Arabidopsis thaliana At1g20050 (Probable 3-beta-hydroxysteroid-Delta(8),Delta(7)-isomerase) [O48962]

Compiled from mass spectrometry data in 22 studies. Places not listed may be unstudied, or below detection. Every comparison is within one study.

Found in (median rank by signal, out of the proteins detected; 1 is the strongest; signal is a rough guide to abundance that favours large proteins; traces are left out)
- cultured cells [rank 1600 of 4700 (2 studies, 1500 to 1600)]
- dry seed [rank 1200 of 2800 (1 study)]
- embryo [rank 1100 of 1900 (1 study)]
- seedling [rank 1700 of 4200 (8 studies, middle half 1600 to 2200)]
- shoot [rank 2000 of 3700 (3 studies, 1500 to 2500)]
- root [rank 2700 of 6600 (3 studies, 520 to 3100)]
- leaf [rank 1800 of 2900 (2 studies, 1700 to 1800)]
- whole plant [rank 2200 of 4300 (2 studies, 1400 to 3000)]
- seed [rank 3800 of 7800 (1 study)]

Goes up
- 8 h high light vs normal light, in leaves of 5-week-old Arabidopsis thaliana Col-0 plants: 3.5x (n=4)

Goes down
- Cvi-0 vs Col-0, imbibed seeds, polysomal fraction, in seeds of Arabidopsis thaliana accession Cvi-0 vs seeds of Arabidopsis thaliana accession Col-0: 5x (n=3)
- 24 h white light vs 0 h (etiolated), in whole seedlings of Arabidopsis thaliana Col-0 grown 3 days in the dark: 2x (n=3)
- 96 h white light vs 0 h (etiolated), in whole seedlings of Arabidopsis thaliana Col-0 grown 3 days in the dark: 1.9x (n=3)
- carbon starvation vs control with carbon, in atg8 nine-gene mutant, in Arabidopsis thaliana plants: 1.7x (n=4)